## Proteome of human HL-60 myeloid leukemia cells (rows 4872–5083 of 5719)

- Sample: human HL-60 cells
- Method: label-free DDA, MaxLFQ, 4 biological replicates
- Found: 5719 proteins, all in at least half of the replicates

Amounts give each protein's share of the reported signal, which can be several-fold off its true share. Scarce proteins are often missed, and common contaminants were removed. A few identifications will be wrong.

Triple functional domain protein (TRIO): 6.9 ppm; Arginine/serine-rich protein PNISR (PNISR): 6.9 ppm; DNA polymerase beta (POLB): 6.9 ppm; DNA-binding protein RFX5 (RFX5): 6.9 ppm; Lysine-specific demethylase 5A (KDM5A): 6.9 ppm; E3 ubiquitin-protein ligase UBR1 (UBR1): 6.9 ppm, seen in 3 of 4; Glucocorticoid modulatory element-binding protein 1 (GMEB1): 6.8 ppm; Cell cycle checkpoint protein RAD1 (RAD1): 6.8 ppm; Centromere protein U (CENPU): 6.8 ppm; Uridine-cytidine kinase-like 1 (UCKL1): 6.8 ppm; Progesterone-induced-blocking factor 1 (PIBF1): 6.8 ppm; Tyrosine-protein kinase HCK (HCK): 6.8 ppm; Kinesin-like protein KIF18B (KIF18B): 6.8 ppm; Rab-like protein 2B (RABL2B/RABL2A): 6.8 ppm; E3 ubiquitin-protein ligase ZNRF2 (ZNRF2): 6.8 ppm, seen in 3 of 4; Insulin-like growth factor 1 receptor (IGF1R): 6.8 ppm; Inhibitor of growth protein 5 (ING5): 6.8 ppm, seen in 3 of 4; PAN2-PAN3 deadenylation complex catalytic subunit PAN2 (PAN2): 6.8 ppm; Disintegrin and metalloproteinase domain-containing protein 9 (ADAM9): 6.8 ppm; Mitochondrial tRNA methylthiotransferase CDK5RAP1 (CDK5RAP1): 6.7 ppm; ADP-ribosylation factor-related protein 1 (ARFRP1): 6.7 ppm; Dyslexia-associated protein KIAA0319-like protein (KIAA0319L): 6.7 ppm; Pterin-4-alpha-carbinolamine dehydratase 2 (PCBD2): 6.7 ppm.
TATA-box-binding protein (TBP/TBPL2): 6.7 ppm; 52 kDa repressor of the inhibitor of the protein kinase (THAP12): 6.7 ppm, seen in 3 of 4; Beta-1,4-galactosyltransferase 3 (B4GALT3): 6.7 ppm; Actin-related protein 5 (ACTR5): 6.7 ppm; Peptide chain release factor 1, mitochondrial (MTRF1): 6.7 ppm; Zinc finger protein 644 (ZNF644): 6.7 ppm; Rho GTPase-activating protein 27 (ARHGAP27): 6.7 ppm; ATP-dependent 6-phosphofructokinase, muscle type (PFKM): 6.7 ppm; Zinc finger protein 48 (ZNF48): 6.7 ppm; Mesoderm-specific transcript homolog protein (MEST): 6.7 ppm; Vascular endothelial zinc finger 1 (VEZF1): 6.7 ppm; Acylphosphatase-1 (ACYP1): 6.7 ppm, seen in 3 of 4; Zinc finger protein 800 (ZNF800): 6.7 ppm; MAP7 domain-containing protein 3 (MAP7D3): 6.6 ppm, seen in 2 of 4; Acylphosphatase-2 (ACYP2): 6.6 ppm; Protein numb homolog (NUMB): 6.6 ppm; Ribosomal protein S6 kinase beta-2 (RPS6KB2): 6.6 ppm; Cell division cycle-associated 7-like protein (CDCA7L): 6.6 ppm, seen in 3 of 4; Stonin-1 (STON1): 6.6 ppm, seen in 2 of 4; Unconventional myosin-Va (MYO5A): 6.6 ppm, seen in 2 of 4; Tight junction-associated protein 1 (TJAP1): 6.6 ppm; Transcription factor 20 (TCF20): 6.6 ppm, seen in 2 of 4; Ribonuclease H1 (RNASEH1): 6.6 ppm.
40S small subunit processome assembly factor 1 (FSAF1): 6.6 ppm; Kinesin light chain 4 (KLC4): 6.6 ppm; Cadherin-13 (CDH13): 6.6 ppm, seen in 3 of 4; Essential MCU regulator, mitochondrial (SMDT1): 6.6 ppm; Xylulose kinase (XYLB): 6.6 ppm; Tyrosine-protein phosphatase non-receptor type 9 (PTPN9): 6.6 ppm; DNA repair and recombination protein RAD54B (RAD54B): 6.6 ppm, seen in 3 of 4; Mitofusin-1 (MFN1): 6.6 ppm; Wilms tumor protein (WT1): 6.6 ppm; Centromere protein S (CENPS): 6.6 ppm; CTTNBP2 N-terminal-like protein (CTTNBP2NL): 6.6 ppm, seen in 2 of 4; ASNSD1 upstream open reading frame protein (ASDURF): 6.6 ppm; Sp110 nuclear body protein (SP110): 6.6 ppm; Protein argonaute-1 (AGO1): 6.6 ppm; Solute carrier family 15 member 4 (SLC15A4): 6.6 ppm; Extracellular matrix protein 1 (ECM1): 6.6 ppm, seen in 3 of 4; SLAM family member 5 (CD84): 6.6 ppm; PMS1 protein homolog 1 (PMS1): 6.6 ppm; Dynein light chain Tctex-type 1 (DYNLT1): 6.6 ppm; Cysteine-rich protein 1 (CRIP1): 6.5 ppm; Cell cycle progression protein 1 (CCPG1): 6.5 ppm; Mediator of RNA polymerase II transcription subunit 6 (MED6): 6.5 ppm; FAD-linked sulfhydryl oxidase ALR (GFER): 6.5 ppm.
ADP-ribosylation factor-like protein 11 (ARL11): 6.5 ppm; Protein FAM98C (FAM98C): 6.5 ppm, seen in 3 of 4; Ubiquitin carboxyl-terminal hydrolase BAP1 (BAP1): 6.5 ppm; Probable N-acetyltransferase 14 (NAT14): 6.5 ppm; Activating transcription factor 7-interacting protein 1 (ATF7IP): 6.5 ppm; Glucoside xylosyltransferase 1 (GXYLT1): 6.5 ppm; Mitogen-activated protein kinase 8 (MAPK8/MAPK10): 6.5 ppm; ADP-ribosylation factor GTPase-activating protein 3 (ARFGAP3): 6.5 ppm; TIMELESS-interacting protein (TIPIN): 6.5 ppm; Uncharacterized protein C1orf50 (C1orf50): 6.5 ppm, seen in 2 of 4; Pyridine nucleotide-disulfide oxidoreductase domain-containing protein 1 (PYROXD1): 6.5 ppm; Zinc finger protein 318 (ZNF318): 6.4 ppm; Ribosome quality control complex subunit TCF25 (TCF25): 6.4 ppm; Arginine-hydroxylase NDUFAF5, mitochondrial (NDUFAF5): 6.4 ppm; Transmembrane protein 223 (TMEM223): 6.4 ppm; Adapter molecule crk (CRK): 6.4 ppm; Kelch domain-containing protein 4 (KLHDC4): 6.4 ppm; Serine/threonine-protein phosphatase 6 regulatory ankyrin repeat subunit C (ANKRD52): 6.4 ppm; N-acetylglucosamine-6-phosphate deacetylase (AMDHD2): 6.4 ppm; Transcriptional-regulating factor 1 (TRERF1): 6.4 ppm; Autophagy-related protein 2 homolog A (ATG2A): 6.4 ppm; TLE family member 5 (TLE5): 6.4 ppm; F-box only protein 3 (FBXO3): 6.4 ppm, seen in 3 of 4.
Stimulator of interferon genes protein (STING1): 6.4 ppm; SLAIN motif-containing protein 2 (SLAIN2): 6.4 ppm; Vacuolar ATPase assembly protein VMA22 (VMA22): 6.4 ppm; Protein CIP2A (CIP2A): 6.4 ppm, seen in 3 of 4; Mitotic checkpoint serine/threonine-protein kinase BUB1 (BUB1): 6.4 ppm; COMM domain-containing protein 6 (COMMD6): 6.4 ppm; THAP domain-containing protein 11 (THAP11): 6.3 ppm; Mannan-binding lectin serine protease 1 (MASP1): 6.3 ppm; NEDD4-binding protein 2-like 2 (N4BP2L2): 6.3 ppm; tRNA-splicing endonuclease subunit Sen34 (TSEN34): 6.3 ppm; Mitochondrial dynamics protein MIEF1 (MIEF1): 6.3 ppm; AN1-type zinc finger protein 6 (ZFAND6): 6.3 ppm; WD repeat-containing protein 41 (WDR41): 6.3 ppm, seen in 3 of 4; 5-formyltetrahydrofolate cyclo-ligase (MTHFS): 6.3 ppm; Adenylyltransferase and sulfurtransferase MOCS3 (MOCS3): 6.3 ppm; Mitochondrial ornithine transporter 1 (SLC25A15): 6.3 ppm; Desumoylating isopeptidase 1 (DESI1): 6.3 ppm, seen in 3 of 4; Dual specificity protein kinase CLK1 (CLK1): 6.2 ppm, seen in 2 of 4; Transient receptor potential cation channel subfamily M member 2 (TRPM2): 6.2 ppm, seen in 3 of 4; Puratrophin-1 (PLEKHG4): 6.2 ppm; Ubiquitin carboxyl-terminal hydrolase 8 (USP8): 6.2 ppm; Protein diaphanous homolog 3 (DIAPH3): 6.2 ppm; Caspase-10 (CASP10): 6.2 ppm.
1-acyl-sn-glycerol-3-phosphate acyltransferase alpha (AGPAT1): 6.2 ppm; Astrocytic phosphoprotein PEA-15 (PEA15): 6.2 ppm, seen in 3 of 4; Runt-related transcription factor 2 (RUNX2): 6.2 ppm; Carabin (TBC1D10C): 6.2 ppm, seen in 3 of 4; Histone-lysine N-methyltransferase SETD7 (SETD7): 6.2 ppm; Short-chain specific acyl-CoA dehydrogenase, mitochondrial (ACADS): 6.2 ppm, seen in 2 of 4; Mitochondrial basic amino acids transporter (SLC25A29): 6.2 ppm, seen in 3 of 4; Protein ARK2N (ARK2N): 6.2 ppm; Transcriptional repressor NF-X1 (NFX1): 6.2 ppm, seen in 3 of 4; Huntingtin-interacting protein 1-related protein (HIP1R): 6.2 ppm; Rab GTPase-activating protein 1-like (RABGAP1L): 6.2 ppm; Sodium/potassium-transporting ATPase subunit alpha-3 (ATP1A3): 6.2 ppm; Isovaleryl-CoA dehydrogenase, mitochondrial (IVD): 6.2 ppm; Ankyrin repeat domain-containing protein SOWAHD (SOWAHD): 6.2 ppm; Serine/threonine-protein phosphatase 2B catalytic subunit beta isoform (PPP3CB): 6.2 ppm, seen in 3 of 4; tRNA-splicing endonuclease subunit Sen54 (TSEN54): 6.1 ppm; Syndetin (VPS50): 6.1 ppm; Zinc finger protein 687 (ZNF687): 6.1 ppm; Beta-galactoside alpha-2,6-sialyltransferase 1 (ST6GAL1): 6.1 ppm; SAGA-associated factor 29 (SGF29): 6.1 ppm; Cytochrome P450 2S1 (CYP2S1): 6.1 ppm; Ubiquitin-like protein 7 (UBL7): 6.1 ppm, seen in 3 of 4; BET1-like protein (BET1L): 6.1 ppm.
Mitochondrial ubiquitin ligase activator of NFKB 1 (MUL1): 6.1 ppm; Solute carrier family 26 member 6 (SLC26A6): 6.1 ppm; Solute carrier family 41 member 3 (SLC41A3): 6.1 ppm; Transcription initiation factor TFIID subunit 12 (TAF12): 6.1 ppm; Mitochondrial nucleoid-associated protein 1 (MTNAP1): 6 ppm, seen in 2 of 4; MAP3K12-binding inhibitory protein 1 (MBIP): 6 ppm; UDP-N-acetylhexosamine pyrophosphorylase-like protein 1 (UAP1L1): 6 ppm; Sialidase-1 (NEU1): 6 ppm; Autophagy-related protein 13 (ATG13): 6 ppm, seen in 3 of 4; Adenosine deaminase 2 (ADA2): 6 ppm, seen in 3 of 4; Coiled-coil-helix-coiled-coil-helix domain-containing protein 5 (CHCHD5): 6 ppm, seen in 3 of 4; Palmitoyltransferase ZDHHC13 (ZDHHC13): 6 ppm; Endothelin-converting enzyme 2 (ECE2): 6 ppm; Oxidation resistance protein 1 (OXR1): 6 ppm; Zinc transporter ZIP9 (SLC39A9): 6 ppm; Cyclic AMP-dependent transcription factor ATF-6 beta (ATF6B): 6 ppm; Tyrosine-protein kinase JAK1 (JAK1): 6 ppm; BUD13 homolog (BUD13): 6 ppm, seen in 3 of 4; Transcription termination factor 4, mitochondrial (MTERF4): 6 ppm; TM2 domain-containing protein 3 (TM2D3): 6 ppm; NFATC2-interacting protein (NFATC2IP): 6 ppm; RING finger and CHY zinc finger domain-containing protein 1 (RCHY1): 5.9 ppm; Cytochrome c oxidase assembly protein COX18, mitochondrial (COX18): 5.9 ppm.
Homeobox protein Hox-D13 (HOXD13): 5.9 ppm, seen in 3 of 4; UPF0688 protein C1orf174 (C1orf174): 5.9 ppm; EEF1A lysine methyltransferase 2 (EEF1AKMT2): 5.9 ppm; Thioredoxin-interacting protein (TXNIP): 5.9 ppm; Ribosyldihydronicotinamide dehydrogenase [quinone] (NQO2): 5.9 ppm; Leucine-rich repeat-containing protein 58 (LRRC58): 5.9 ppm; Procollagen-lysine,2-oxoglutarate 5-dioxygenase 2 (PLOD2): 5.9 ppm, seen in 2 of 4; AP-5 complex subunit zeta-1 (AP5Z1): 5.9 ppm; Natural cytotoxicity triggering receptor 3 ligand 1 (NCR3LG1): 5.9 ppm; BEN domain-containing protein 3 (BEND3): 5.9 ppm; Mediator of RNA polymerase II transcription subunit 30 (MED30): 5.9 ppm; tRNA pseudouridine(38/39) synthase (PUS3): 5.9 ppm, seen in 3 of 4; Zinc finger protein 428 (ZNF428): 5.9 ppm; Zinc finger protein 592 (ZNF592): 5.9 ppm, seen in 3 of 4; Zinc finger protein 830 (ZNF830): 5.9 ppm; CD99 antigen-like protein 2 (CD99L2): 5.9 ppm; 2-amino-3-ketobutyrate coenzyme A ligase, mitochondrial (GCAT): 5.9 ppm; BRCA1-A complex subunit RAP80 (UIMC1): 5.9 ppm, seen in 3 of 4; Arf-GAP with SH3 domain, ANK repeat and PH domain-containing protein 1 (ASAP1): 5.9 ppm; Zinc finger CCCH domain-containing protein 8 (ZC3H8): 5.9 ppm; Axin interactor, dorsalization-associated protein (AIDA): 5.9 ppm; BCL11 transcription factor A (BCL11A): 5.8 ppm; Rapamycin-insensitive companion of mTOR (RICTOR): 5.8 ppm.
Runt-related transcription factor 3 (RUNX3): 5.8 ppm; Biogenesis of lysosome-related organelles complex 1 subunit 6 (BLOC1S6): 5.8 ppm, seen in 3 of 4; Nuclear RNA export factor 3 (NXF3): 5.8 ppm; Zinc finger protein 346 (ZNF346): 5.8 ppm; WD repeat-containing protein 81 (WDR81): 5.8 ppm; Zinc finger protein 511 (ZNF511): 5.8 ppm, seen in 3 of 4; Formin-binding protein 4 (FNBP4): 5.8 ppm, seen in 3 of 4; tRNA-dihydrouridine(20) synthase [NAD(P)+]-like (DUS2): 5.8 ppm, seen in 3 of 4; Fatty acyl-CoA reductase 2 (FAR2): 5.7 ppm; Bis(5'-adenosyl)-triphosphatase ENPP4 (ENPP4): 5.7 ppm; Hypoxia-inducible factor 1-alpha inhibitor (HIF1AN): 5.7 ppm; Denticleless protein homolog (DTL): 5.7 ppm; SAM domain-containing protein SAMSN-1 (SAMSN1): 5.7 ppm; Putative RNA polymerase II subunit B1 CTD phosphatase RPAP2 (RPAP2): 5.7 ppm, seen in 3 of 4; MOB kinase activator 2 (MOB2): 5.7 ppm, seen in 3 of 4; Polypeptide N-acetylgalactosaminyltransferase 3 (GALNT3): 5.7 ppm; Mitochondrial import receptor subunit TOM40B (TOMM40L): 5.7 ppm, seen in 3 of 4; NEDD4-like E3 ubiquitin-protein ligase WWP2 (WWP2): 5.7 ppm; RNA-binding motif, single-stranded-interacting protein 1 (RBMS1): 5.7 ppm, seen in 3 of 4; BAG family molecular chaperone regulator 4 (BAG4): 5.7 ppm, seen in 3 of 4; Bridge-like lipid transfer protein family member 3B (BLTP3B): 5.7 ppm; tRNA selenocysteine 1-associated protein 1 (TRNAU1AP): 5.7 ppm; RNA-binding motif protein, X-linked 2 (RBMX2): 5.7 ppm, seen in 3 of 4.
WD repeat-containing protein 62 (WDR62): 5.7 ppm, seen in 3 of 4; Formin-like protein 2 (FMNL2): 5.6 ppm, seen in 3 of 4; Biogenesis of lysosome-related organelles complex 1 subunit 1 (BLOC1S1): 5.6 ppm; Bromodomain adjacent to zinc finger domain protein 2B (BAZ2B): 5.6 ppm; Isoaspartyl peptidase/L-asparaginase (ASRGL1): 5.6 ppm.